Saccharomyces cerevisiae UBC8 Ubiquitin-conjugating enzyme E2-24 kDa [P28263]

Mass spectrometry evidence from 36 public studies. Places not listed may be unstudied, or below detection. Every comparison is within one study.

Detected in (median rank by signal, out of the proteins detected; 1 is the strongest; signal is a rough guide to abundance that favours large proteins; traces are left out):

  colonies; no. 1000 of 2500 (1 study)
  meiotic cells; no. 1200 of 2600 (1 study)
  cultured cells; no. 1900 of 3800 (27 studies, middle half 1700 to 2400)

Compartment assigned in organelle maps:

  cytosol; yeast cells

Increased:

  wild-type Saccharomyces cerevisiae cells grown in SCD medium | tunicamycin (4 h) vs untreated | 3.3× (n=4)
  wild-type Saccharomyces cerevisiae cells grown in SCD medium | tunicamycin (4 h) vs untreated, in rpn4 deletion cells | 2.2× (n=4)
  soluble fraction of Saccharomyces cerevisiae cultures | 37 °C for 30 min then recovery at 25 °C vs 25 °C | 2.6× (n=3)
  glucose-limited chemostat cultures of Saccharomyces cerevisiae CEN.PK113-7D | two-compartment scale-down system with glucose gradients vs single well-mixed chemostat | 1.8× (n=18)
  Saccharomyces cerevisiae cells grown in synthetic complete glucose medium | ups1Δ vs wild type | 1.6× (n=4)
  Saccharomyces cerevisiae BY4741 cells | 2 h glycerol at 37°C vs glucose, wild type | 1.9× (n=4)
  whole-cell homogenate of Saccharomyces cerevisiae (strain SSY122) cells grown in SCD medium | 8 mM DTT (2 h) vs untreated | 8.9× (n=3)
  whole-cell homogenate of Saccharomyces cerevisiae (strain SSY122) cells grown in SCD medium | 2 ug/ml tunicamycin (3 h) vs untreated | 7.6× (n=3)
  whole cells of Saccharomyces cerevisiae strain BY4741 | oleate vs glucose as carbon source | 3.3× (n=4)

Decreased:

  Saccharomyces cerevisiae cells | 2 h recovery vs YPE growth, wild type | 2.4× (n=3)

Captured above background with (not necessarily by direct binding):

  anti-GFP pull-downs from Saccharomyces cerevisiae cells grown in galactose medium | Hsp78-GFP pull-down vs control pull-down | quantified only in WT Hsp78-GFP (n=4)